== LOC100791502, Flavonoid 3'-monooxygenase in Glycine max ==

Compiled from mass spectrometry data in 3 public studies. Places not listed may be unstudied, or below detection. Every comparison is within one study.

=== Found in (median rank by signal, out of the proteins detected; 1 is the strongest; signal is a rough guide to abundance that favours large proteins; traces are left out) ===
  root: #250 of 5500 (1 study)
  radicle: #1300 of 3100 (1 study)
  leaf: #5000 of 7200 (1 study)

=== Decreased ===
  radicles of germinating soybean seeds; 50 mM CaCl2 vs water: 3.4x (n=3)
  roots including hypocotyl of 4-day-old soybean seedlings, cultivar Enrei; flooding (2 days) vs non-flooded, in wild type: 2.9x (n=3)
  roots including hypocotyl of 4-day-old soybean seedlings, flooding-tolerant mutant line; flooding (2 days) vs non-flooded, in mutant line: 3x (n=3)